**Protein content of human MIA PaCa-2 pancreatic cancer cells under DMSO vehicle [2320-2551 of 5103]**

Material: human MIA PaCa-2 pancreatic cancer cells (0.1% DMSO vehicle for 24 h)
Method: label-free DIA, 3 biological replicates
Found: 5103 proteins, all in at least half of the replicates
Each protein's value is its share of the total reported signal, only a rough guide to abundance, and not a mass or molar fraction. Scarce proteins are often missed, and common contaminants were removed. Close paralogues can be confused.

NELFB (Negative elongation factor B) [Q8WX92]: 49 ppm; NUMB (Protein numb homolog) [P49757]: 49 ppm; MGAT2 (Alpha-1,6-mannosyl-glycoprotein 2-beta-N-acetylglucosaminyltransferase) [Q10469]: 49 ppm; PFKM (ATP-dependent 6-phosphofructokinase, muscle type) [P08237]: 49 ppm; UBA6 (Ubiquitin-like modifier-activating enzyme 6) [A0AVT1]: 49 ppm; HERC4 (Probable E3 ubiquitin-protein ligase HERC4) [Q5GLZ8]: 49 ppm; EAPP (E2F-associated phosphoprotein) [Q56P03]: 49 ppm; UGP2 (UTP--glucose-1-phosphate uridylyltransferase) [Q16851]: 49 ppm; CTSL (Procathepsin L) [P07711]: 49 ppm; NUDT9 (ADP-ribose pyrophosphatase, mitochondrial) [Q9BW91]: 49 ppm; VPS45 (Vacuolar protein sorting-associated protein 45) [Q9NRW7]: 49 ppm; PRPSAP2 (Phosphoribosyl pyrophosphate synthase-associated protein 2) [O60256]: 49 ppm; ABCB10 (ATP-binding cassette sub-family B member 10, mitochondrial) [Q9NRK6]: 49 ppm; GPC1 (Glypican-1) [P35052]: 49 ppm; PPIE (Peptidyl-prolyl cis-trans isomerase E) [Q9UNP9]: 49 ppm; CNPY3 (Protein canopy homolog 3) [Q9BT09]: 49 ppm.
ITPR3 (Inositol 1,4,5-trisphosphate-gated calcium channel ITPR3) [Q14573]: 48 ppm; DIDO1 (Death-inducer obliterator 1) [Q9BTC0]: 48 ppm; GTF3C2 (General transcription factor 3C polypeptide 2) [Q8WUA4]: 48 ppm; THOC2 (THO complex subunit 2) [Q8NI27]: 48 ppm; RDH13 (Retinol dehydrogenase 13) [Q8NBN7]: 48 ppm; SORBS3 (Vinexin) [O60504]: 48 ppm; GPX4 (Phospholipid hydroperoxide glutathione peroxidase GPX4) [P36969]: 48 ppm; PIGS (GPI-anchor transamidase component PIGS) [Q96S52]: 48 ppm; INCENP (Inner centromere protein) [Q9NQS7]: 48 ppm; AKAP8L (A-kinase anchor protein 8-like) [Q9ULX6]: 48 ppm; HBS1L (HBS1-like protein) [Q9Y450]: 48 ppm; MRPS18B (Small ribosomal subunit protein mS40) [Q9Y676]: 48 ppm; TXNL4A (Thioredoxin-like protein 4A) [P83876]: 48 ppm; PREP (Prolyl endopeptidase) [P48147]: 48 ppm; RPA2 (Replication protein A 32 kDa subunit) [P15927]: 48 ppm; CASP8 (Caspase-8) [Q14790]: 48 ppm.
TRMT5 (tRNA (guanine(37)-N(1))-methyltransferase) [Q32P41]: 48 ppm; MARS2 (Methionine--tRNA ligase, mitochondrial) [Q96GW9]: 48 ppm; PBXIP1 (Pre-B-cell leukemia transcription factor-interacting protein 1) [Q96AQ6]: 48 ppm; SEC23B (Protein transport protein Sec23B) [Q15437]: 48 ppm; NDUFB8 (NADH dehydrogenase [ubiquinone] 1 beta subcomplex subunit 8, mitochondrial) [O95169]: 48 ppm; SRPK2 (SRSF protein kinase 2) [P78362]: 48 ppm; PLRG1 (Pleiotropic regulator 1) [O43660]: 48 ppm; SF3B5 (Splicing factor 3B subunit 5) [Q9BWJ5]: 47 ppm; PTCD3 (Small ribosomal subunit protein mS39) [Q96EY7]: 47 ppm; LRPAP1 (Alpha-2-macroglobulin receptor-associated protein) [P30533]: 47 ppm; RBM15 (RNA-binding protein 15) [Q96T37]: 47 ppm; TAF7 (Transcription initiation factor TFIID subunit 7) [Q15545]: 47 ppm; SQOR (Sulfide:quinone oxidoreductase, mitochondrial) [Q9Y6N5]: 47 ppm; CUL4A (Cullin-4A) [Q13619]: 47 ppm; ARHGAP35 (Rho GTPase-activating protein 35) [Q9NRY4]: 47 ppm; UFM1 (Ubiquitin-fold modifier 1) [P61960]: 47 ppm.
NOP14 (Nucleolar protein 14) [P78316]: 47 ppm; COPS7B (COP9 signalosome complex subunit 7b) [Q9H9Q2]: 47 ppm; RNMT (mRNA cap guanine-N(7) methyltransferase) [O43148]: 47 ppm; HSPA1L (Heat shock 70 kDa protein 1-like) [P34931]: 47 ppm; SCAF1 (Splicing factor, arginine/serine-rich 19) [Q9H7N4]: 47 ppm; FAF1 (FAS-associated factor 1) [Q9UNN5]: 47 ppm; TFAP2A (Transcription factor AP-2-alpha) [P05549]: 47 ppm; NFIA (Nuclear factor 1 A-type) [Q12857]: 47 ppm; COPS6 (COP9 signalosome complex subunit 6) [Q7L5N1]: 47 ppm; DDAH1 (N(G),N(G)-dimethylarginine dimethylaminohydrolase 1) [O94760]: 47 ppm; NKAP (NF-kappa-B-activating protein) [Q8N5F7]: 47 ppm; MECR (Enoyl-[acyl-carrier-protein] reductase, mitochondrial) [Q9BV79]: 47 ppm; POLR2G (DNA-directed RNA polymerase II subunit RPB7) [P62487]: 47 ppm; FLAD1 (FAD synthase) [Q8NFF5]: 47 ppm; ARMC6 (Armadillo repeat-containing protein 6) [Q6NXE6]: 47 ppm; GTPBP10 (GTP-binding protein 10) [A4D1E9]: 47 ppm.
EPS15L1 (Epidermal growth factor receptor substrate 15-like 1) [Q9UBC2]: 47 ppm; NOC4L (Nucleolar complex protein 4 homolog) [Q9BVI4]: 47 ppm; PSMF1 (Proteasome inhibitor PI31 subunit) [Q92530]: 47 ppm; PPT1 (Palmitoyl-protein thioesterase 1) [P50897]: 47 ppm; GOLGA5 (Golgin subfamily A member 5) [Q8TBA6]: 47 ppm; COX6C (Cytochrome c oxidase subunit 6C) [P09669]: 47 ppm; CTPS2 (CTP synthase 2) [Q9NRF8]: 47 ppm; NFU1 (NFU1 iron-sulfur cluster scaffold homolog, mitochondrial) [Q9UMS0]: 47 ppm; IRF2BP2 (Interferon regulatory factor 2-binding protein 2) [Q7Z5L9]: 46 ppm; SOAT1 (Sterol O-acyltransferase 1) [P35610]: 46 ppm; IDH3B (Isocitrate dehydrogenase [NAD] subunit beta, mitochondrial) [O43837]: 46 ppm; RBM12B (RNA-binding protein 12B) [Q8IXT5]: 46 ppm; MOB4 (MOB-like protein phocein) [Q9Y3A3]: 46 ppm; RAB3GAP2 (Rab3 GTPase-activating protein non-catalytic subunit) [Q9H2M9]: 46 ppm; DHX29 (ATP-dependent RNA helicase DHX29) [Q7Z478]: 46 ppm; NCK1 (SH2/SH3 adapter protein NCK1) [P16333]: 46 ppm.
SREK1 (Splicing regulatory glutamine/lysine-rich protein 1) [Q8WXA9]: 46 ppm; CALD1 (Caldesmon) [Q05682]: 46 ppm; CNOT9 (CCR4-NOT transcription complex subunit 9) [Q92600]: 46 ppm; SYNE2 (Nesprin-2) [Q8WXH0]: 46 ppm; OXSM (3-oxoacyl-[acyl-carrier-protein] synthase, mitochondrial) [Q9NWU1]: 46 ppm; RIF1 (Telomere-associated protein RIF1) [Q5UIP0]: 46 ppm; PPP4R1 (Serine/threonine-protein phosphatase 4 regulatory subunit 1) [Q8TF05]: 46 ppm; GALK1 (Galactokinase) [P51570]: 46 ppm; EMC4 (ER membrane protein complex subunit 4) [Q5J8M3]: 46 ppm; RRP36 (Ribosomal RNA processing protein 36 homolog) [Q96EU6]: 46 ppm; ISCA2 (Iron-sulfur cluster assembly 2 homolog, mitochondrial) [Q86U28]: 46 ppm; GBA1 (Lysosomal acid glucosylceramidase) [P04062]: 46 ppm; MRPL20 (Large ribosomal subunit protein bL20m) [Q9BYC9]: 46 ppm; MRPS30 (Large ribosomal subunit protein mL65) [Q9NP92]: 46 ppm; CFDP1 (Craniofacial development protein 1) [Q9UEE9]: 46 ppm; ARHGAP5 (Rho GTPase-activating protein 5) [Q13017]: 46 ppm.
SEPTIN10 (Septin-10) [Q9P0V9]: 46 ppm; CSTF2T (Cleavage stimulation factor subunit 2 tau variant) [Q9H0L4]: 45 ppm; MRPL53 (Large ribosomal subunit protein mL53) [Q96EL3]: 45 ppm; CCDC6 (Coiled-coil domain-containing protein 6) [Q16204]: 45 ppm; LSM14A (Protein LSM14 homolog A) [Q8ND56]: 45 ppm; EED (Polycomb protein EED) [O75530]: 45 ppm; CCDC97 (Coiled-coil domain-containing protein 97) [Q96F63]: 45 ppm; LARS2 (Leucine--tRNA ligase, mitochondrial) [Q15031]: 45 ppm; PPIL3 (Peptidyl-prolyl cis-trans isomerase-like 3) [Q9H2H8]: 45 ppm; SRPRA (Signal recognition particle receptor subunit alpha) [P08240]: 45 ppm; SUV39H1 (Histone-lysine N-methyltransferase SUV39H1) [O43463]: 45 ppm; CLCC1 (Chloride channel CLIC-like protein 1) [Q96S66]: 45 ppm; FBXO28 (F-box only protein 28) [Q9NVF7]: 45 ppm; CDC34 (Ubiquitin-conjugating enzyme E2 R1) [P49427]: 45 ppm; PDLIM5 (PDZ and LIM domain protein 5) [Q96HC4]: 45 ppm; SLC4A1AP (Kanadaptin) [Q9BWU0]: 45 ppm.
HSPA4L (Heat shock 70 kDa protein 4L) [O95757]: 45 ppm; IRF2BP1 (Interferon regulatory factor 2-binding protein 1) [Q8IU81]: 45 ppm; OSBP (Oxysterol-binding protein 1) [P22059]: 45 ppm; RBMX2 (RNA-binding motif protein, X-linked 2) [Q9Y388]: 45 ppm; MRPL16 (Large ribosomal subunit protein uL16m) [Q9NX20]: 45 ppm; ATRX (Transcriptional regulator ATRX) [P46100]: 45 ppm; CD59 (CD59 glycoprotein) [P13987]: 45 ppm; SYMPK (Symplekin) [Q92797]: 45 ppm; LARP7 (La-related protein 7) [Q4G0J3]: 45 ppm; ZC3H4 (Zinc finger CCCH domain-containing protein 4) [Q9UPT8]: 45 ppm; ECE1 (Endothelin-converting enzyme 1) [P42892]: 45 ppm; SCO2 (Protein SCO2 homolog, mitochondrial) [O43819]: 45 ppm; PXN (Paxillin) [P49023]: 44 ppm; REXO2 (Oligoribonuclease, mitochondrial) [Q9Y3B8]: 44 ppm; INTS9 (Integrator complex subunit 9) [Q9NV88]: 44 ppm; UBXN1 (UBX domain-containing protein 1) [Q04323]: 44 ppm.
MVD (Diphosphomevalonate decarboxylase) [P53602]: 44 ppm; ALG5 (Dolichyl-phosphate beta-glucosyltransferase) [Q9Y673]: 44 ppm; FLII (Protein flightless-1 homolog) [Q13045]: 44 ppm; NDUFAB1 (Acyl carrier protein, mitochondrial) [O14561]: 44 ppm; GTF3C5 (General transcription factor 3C polypeptide 5) [Q9Y5Q8]: 44 ppm; BCKDHA (2-oxoisovalerate dehydrogenase subunit alpha, mitochondrial) [P12694]: 44 ppm; PM20D2 (Xaa-Arg dipeptidase) [Q8IYS1]: 44 ppm; NCKAP1 (Nck-associated protein 1) [Q9Y2A7]: 44 ppm; GFUS (GDP-L-fucose synthase) [Q13630]: 44 ppm; TAMM41 (Phosphatidate cytidylyltransferase, mitochondrial) [Q96BW9]: 44 ppm; CPT2 (Carnitine O-palmitoyltransferase 2, mitochondrial) [P23786]: 44 ppm; SRP19 (Signal recognition particle 19 kDa protein) [P09132]: 44 ppm; SLC12A2 (Solute carrier family 12 member 2) [P55011]: 44 ppm; ADGRG6 (Adhesion G-protein coupled receptor G6) [Q86SQ4]: 44 ppm; NCSTN (Nicastrin) [Q92542]: 44 ppm; NACC1 (Nucleus accumbens-associated protein 1) [Q96RE7]: 44 ppm.
IMPA1 (Inositol monophosphatase 1) [P29218]: 44 ppm; IKBIP (Inhibitor of nuclear factor kappa-B kinase-interacting protein) [Q70UQ0]: 44 ppm; TRMT61A (tRNA (adenine(58)-N(1))-methyltransferase catalytic subunit TRMT61A) [Q96FX7]: 44 ppm; STRN3 (Striatin-3) [Q13033]: 44 ppm; RAPH1 (Ras-associated and pleckstrin homology domains-containing protein 1) [Q70E73]: 44 ppm; RMDN1 (Regulator of microtubule dynamics protein 1) [Q96DB5]: 44 ppm; AKR1A1 (Aldo-keto reductase family 1 member A1) [P14550]: 44 ppm; CLK1 (Dual specificity protein kinase CLK1) [P49759]: 44 ppm; PUM3 (Pumilio homolog 3) [Q15397]: 44 ppm; CMTR1 (Cap-specific mRNA (nucleoside-2'-O-)-methyltransferase 1) [Q8N1G2]: 44 ppm; MLF2 (Myeloid leukemia factor 2) [Q15773]: 44 ppm; DIS3 (Exosome complex exonuclease RRP44) [Q9Y2L1]: 44 ppm; POP4 (Ribonuclease P protein subunit p29) [O95707]: 43 ppm; CHAF1A (Chromatin assembly factor 1 subunit A) [Q13111]: 43 ppm; MPST (3-mercaptopyruvate sulfurtransferase) [P25325]: 43 ppm; METTL13 (eEF1A lysine and N-terminal methyltransferase) [Q8N6R0]: 43 ppm.
UBE2A (Ubiquitin-conjugating enzyme E2 A) [P49459]: 43 ppm; CIZ1 (Cip1-interacting zinc finger protein) [Q9ULV3]: 43 ppm; SLC16A3 (Monocarboxylate transporter 4) [O15427]: 43 ppm; ALDH6A1 (Methylmalonate-semialdehyde/malonate-semialdehyde dehydrogenase [acylating], mitochondrial) [Q02252]: 43 ppm; PTBP3 (Polypyrimidine tract-binding protein 3) [O95758]: 43 ppm; FOXK1 (Forkhead box protein K1) [P85037]: 43 ppm; NUDCD1 (NudC domain-containing protein 1) [Q96RS6]: 43 ppm; DST (Dystonin) [Q03001]: 43 ppm; SDHC (Succinate dehydrogenase cytochrome b560 subunit, mitochondrial) [Q99643]: 43 ppm; CCDC12 (Coiled-coil domain-containing protein 12) [Q8WUD4]: 43 ppm; NUCKS1 (Nuclear ubiquitous casein and cyclin-dependent kinase substrate 1) [Q9H1E3]: 43 ppm; CCNH (Cyclin-H) [P51946]: 43 ppm; UQCRQ (Cytochrome b-c1 complex subunit 8) [O14949]: 43 ppm; CLASP1 (CLIP-associating protein 1) [Q7Z460]: 43 ppm; TACC1 (Transforming acidic coiled-coil-containing protein 1) [O75410]: 43 ppm; ELP2 (Elongator complex protein 2) [Q6IA86]: 43 ppm.
ERCC3 (General transcription and DNA repair factor IIH helicase/translocase subunit XPB) [P19447]: 43 ppm; NDUFB3 (NADH dehydrogenase [ubiquinone] 1 beta subcomplex subunit 3) [O43676]: 43 ppm; LZIC (Protein LZIC) [Q8WZA0]: 43 ppm; ILVBL (2-hydroxyacyl-CoA lyase 2) [A1L0T0]: 43 ppm; PARL (Presenilin-associated rhomboid-like protein, mitochondrial) [Q9H300]: 43 ppm; MCFD2 (Multiple coagulation factor deficiency protein 2) [Q8NI22]: 43 ppm; MED23 (Mediator of RNA polymerase II transcription subunit 23) [Q9ULK4]: 43 ppm; TIMM8B (Mitochondrial import inner membrane translocase subunit Tim8 B) [Q9Y5J9]: 43 ppm; SLC29A1 (Equilibrative nucleoside transporter 1) [Q99808]: 43 ppm; KIFBP (KIF-binding protein) [Q96EK5]: 43 ppm; KIF20A (Kinesin-like protein KIF20A) [O95235]: 43 ppm; EIF2B4 (Translation initiation factor eIF2B subunit delta) [Q9UI10]: 42 ppm; ELMO2 (Engulfment and cell motility protein 2) [Q96JJ3]: 42 ppm; TMED4 (Transmembrane emp24 domain-containing protein 4) [Q7Z7H5]: 42 ppm; INTS3 (Integrator complex subunit 3) [Q68E01]: 42 ppm; SCAMP4 (Secretory carrier-associated membrane protein 4) [Q969E2]: 42 ppm.
MRPS17 (Small ribosomal subunit protein uS17m) [Q9Y2R5]: 42 ppm; TIMM29 (Mitochondrial import inner membrane translocase subunit Tim29) [Q9BSF4]: 42 ppm; TMEM126A (Transmembrane protein 126A) [Q9H061]: 42 ppm; CHCHD10 (Coiled-coil-helix-coiled-coil-helix domain-containing protein 10, mitochondrial) [Q8WYQ3]: 42 ppm; MKI67 (Proliferation marker protein Ki-67) [P46013]: 42 ppm; STX8 (Syntaxin-8) [Q9UNK0]: 42 ppm; GBF1 (Golgi-specific brefeldin A-resistance guanine nucleotide exchange factor 1) [Q92538]: 42 ppm; CCDC51 (Mitochondrial potassium channel) [Q96ER9]: 42 ppm; PAFAH1B2 (Platelet-activating factor acetylhydrolase IB subunit alpha2) [P68402]: 42 ppm; ZNF106 (Zinc finger protein 106) [Q9H2Y7]: 42 ppm; SNAP23 (Synaptosomal-associated protein 23) [O00161]: 42 ppm; CDK7 (Cyclin-dependent kinase 7) [P50613]: 42 ppm; DERA (Deoxyribose-phosphate aldolase) [Q9Y315]: 42 ppm; RETREG2 (Reticulophagy regulator 2) [Q8NC44]: 42 ppm; IGBP1 (Immunoglobulin-binding protein 1) [P78318]: 42 ppm; HGH1 (Protein HGH1 homolog) [Q9BTY7]: 42 ppm.
LRRFIP2 (Leucine-rich repeat flightless-interacting protein 2) [Q9Y608]: 42 ppm; TMEM11 (Transmembrane protein 11, mitochondrial) [P17152]: 42 ppm; VBP1 (Prefoldin subunit 3) [P61758]: 42 ppm; NADK2 (NAD kinase 2, mitochondrial) [Q4G0N4]: 42 ppm; VAMP3 (Vesicle-associated membrane protein 3) [Q15836]: 42 ppm; CDC123 (Translation initiation factor eIF2 assembly protein) [O75794]: 42 ppm; CD81 (CD81 antigen) [P60033]: 42 ppm; EIF2B3 (Translation initiation factor eIF2B subunit gamma) [Q9NR50]: 41 ppm; STXBP3 (Syntaxin-binding protein 3) [O00186]: 41 ppm; PHIP (PH-interacting protein) [Q8WWQ0]: 41 ppm; RCOR1 (REST corepressor 1) [Q9UKL0]: 41 ppm; MAP7D1 (MAP7 domain-containing protein 1) [Q3KQU3]: 41 ppm; GTF2F1 (General transcription factor IIF subunit 1) [P35269]: 41 ppm; HSD17B11 (Estradiol 17-beta-dehydrogenase 11) [Q8NBQ5]: 41 ppm; TNS3 (Tensin-3) [Q68CZ2]: 41 ppm; RPTOR (Regulatory-associated protein of mTOR) [Q8N122]: 41 ppm.
DHODH (Dihydroorotate dehydrogenase (quinone), mitochondrial) [Q02127]: 41 ppm; FAM98A (Protein FAM98A) [Q8NCA5]: 41 ppm; UBR5 (E3 ubiquitin-protein ligase UBR5) [O95071]: 41 ppm; POP7 (Ribonuclease P protein subunit p20) [O75817]: 41 ppm; DLGAP5 (Disks large-associated protein 5) [Q15398]: 41 ppm; NAPG (Gamma-soluble NSF attachment protein) [Q99747]: 41 ppm; PALD1 (Paladin) [Q9ULE6]: 41 ppm; TMEM214 (Transmembrane protein 214) [Q6NUQ4]: 41 ppm.